Title: Isocitrate dehydrogenase (icd), Pseudomonas putida [Q88FS2]

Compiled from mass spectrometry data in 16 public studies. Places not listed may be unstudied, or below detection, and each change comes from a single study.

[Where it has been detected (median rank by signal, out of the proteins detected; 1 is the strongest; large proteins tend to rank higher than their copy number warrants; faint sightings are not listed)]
- cultured cells  no. 120 of 2000 (16 studies, middle half 80 to 180)

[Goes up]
- engineered Pseudomonas putida KT2440 strain 2162 cells; fleQ deletion vs parent strain: 2× (n=4)
- engineered Pseudomonas putida KT2440 strain 2162 cells; gacA deletion vs parent strain: 2× (n=4)
- Pseudomonas putida KT2440 wild-type strain cultures; acetate vs glucose as carbon source: 5.1× (n=3)
- Pseudomonas putida KT2440 wild-type strain cultures; glucose with acetate vs glucose alone: 1.5× (n=3)
- cells of engineered Pseudomonas putida KT2440 strains; evolved strain LSM1 vs parental strain JE3692, both in high sugar mixture medium: 1.9× (n=4)
- Pseudomonas putida KT2440 engineered strain 2595; 24 h vs 8 h in deepwell plates: 1.8× (n=3)
- Pseudomonas putida KT2440 engineered strain 2595; 48 h vs 8 h in deepwell plates: 2.1× (n=3)
- Pseudomonas putida KT2440 engineered strain 2595; 24 h vs 8 h in tubes: 1.7× (n=3)
- Pseudomonas putida KT2440 engineered strain 2595; 48 h vs 8 h in tubes: 2.4× (n=3)
- Pseudomonas putida KT2440 isoprenol-producing CRISPRi strains; CRISPRi of PP_0812, PP_0815 vs control strain: 1.9× (n=3)

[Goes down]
- engineered Pseudomonas putida KT2440 strain grown in M9 minimal medium; L-malate added to D-alanine vs D-alanine alone: 1.6× (n=3)
- Pseudomonas putida KT2440 strain HGL0496 cultured in M9 glucose medium; isoprenol vs no isoprenol: 1.8× (n=3)
- Pseudomonas putida KT2440 strain HGL0500 cultured in M9 glucose medium; isoprenol vs no isoprenol: 1.9× (n=3)
- Pseudomonas putida KT2440 strain HGL0638 cultured in M9 glucose medium; isoprenol vs no isoprenol: 2.1× (n=3)
- Pseudomonas putida KT2440 strain HGL0640 cultured in M9 glucose medium; isoprenol vs no isoprenol: 3.8× (n=3)
- Pseudomonas putida KT2440 CRISPRi strains engineered for isoprenol production; CRISPRi PP_0812+PP_0815+PP_2136 vs control strain: 1.6× (n=3)
- Pseudomonas putida KT2440 CRISPRi strains engineered for isoprenol production; CRISPRi PP_0812+PP_2136 vs control strain: 2.1× (n=3)
- genome-reduced Pseudomonas putida KT2440 SEM1.4 cells grown on acetate minimal medium; acetate-evolved clone vs parental strain, both grown in 100 mM acetate: 5.7× (n=4)
- genome-reduced Pseudomonas putida KT2440 SEM1.4 cells grown on acetate minimal medium; gacA E197K and fabB L77P double mutant vs parental strain, both grown in 100 mM acetate: 4.2× (n=4)